**Rattus norvegicus Collagen type VI alpha 6 chain (Col6a6)**

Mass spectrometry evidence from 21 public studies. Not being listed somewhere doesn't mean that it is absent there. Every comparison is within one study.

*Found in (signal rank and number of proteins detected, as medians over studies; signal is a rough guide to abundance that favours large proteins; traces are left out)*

biotube graft; no. 140 of 1600 (1 study)
skeletal muscle; no. 600 of 3400 (1 study)
ovary; no. 820 of 2400 (1 study)
heart; no. 1300 of 4500 (6 studies, 680 to 3000)
left atrium; no. 1600 of 5600 (1 study)
submandibular gland; no. 1400 of 4700 (1 study)
lung; no. 1900 of 7600 (2 studies, 570 to 3300)
right atrium; no. 1700 of 5700 (1 study)
cochlea; no. 1100 of 2000 (1 study)
trigeminal ganglion; no. 1700 of 4800 (1 study)
heart left ventricle; no. 1500 of 3600 (2 studies, 870 to 2100)
liver; no. 2100 of 4100 (3 studies, 890 to 3400)
right ventricle; no. 2400 of 5300 (1 study)
testis; no. 2700 of 5600 (1 study)
left ventricle; no. 2900 of 5400 (1 study)
kidney; no. 4100 of 7600 (2 studies, 3300 to 5000)

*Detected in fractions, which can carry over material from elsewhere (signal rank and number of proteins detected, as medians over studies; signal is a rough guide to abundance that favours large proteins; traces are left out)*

adrenal cortex, extracellular matrix; no. 48 of 170 (1 study)

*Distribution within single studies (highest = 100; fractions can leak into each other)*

left atrium 100, right atrium 97, right ventricle 45, left ventricle 37
lung 100, skeletal muscle 96, testis 14, kidney 6

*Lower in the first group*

4 h after 13.5 min ischemia-reperfusion vs early time point, without preconditioning, in left ventricular myocardium of adult male Sprague-Dawley rats: 1.4x (n=8)

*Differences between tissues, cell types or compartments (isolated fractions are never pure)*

left atrium vs left ventricle, in heart tissue of rats: 2.7x higher (n=3)
lung vs kidney, in Rattus norvegicus: 14x higher (n=4)
leg muscle vs kidney, in Rattus norvegicus: 16x higher (n=4)
testis vs kidney, in Rattus norvegicus: 2.2x higher (n=4)

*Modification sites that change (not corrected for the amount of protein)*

S2184 phosphorylation (D3ZL10): hyperosmotic stress vs untreated, in differentiated rat L6 myotubes: 1.7x higher (n=3)